== Rhodotorula toruloides 1-aminocyclopropane-1-carboxylate synthase (RHTO_04103) ==

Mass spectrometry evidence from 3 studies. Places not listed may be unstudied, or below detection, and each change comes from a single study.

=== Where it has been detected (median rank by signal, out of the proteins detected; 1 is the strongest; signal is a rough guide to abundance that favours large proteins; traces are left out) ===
cultured cells; no. 790 of 2800 (3 studies, 600 to 1100)

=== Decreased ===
xylose vs glucose as sole carbon source [Rhodotorula toruloides CBS 14 cells grown in batch bioreactor cultures under nitrogen limitation]: 1.8× (n=3)
120 h stationary phase vs 48 h exponential phase [Rhodotorula toruloides cells grown on xylose in batch bioreactors]: 1.9× (n=3)
168 h late stationary phase vs 48 h exponential phase [Rhodotorula toruloides cells grown on xylose in batch bioreactors]: 2× (n=3)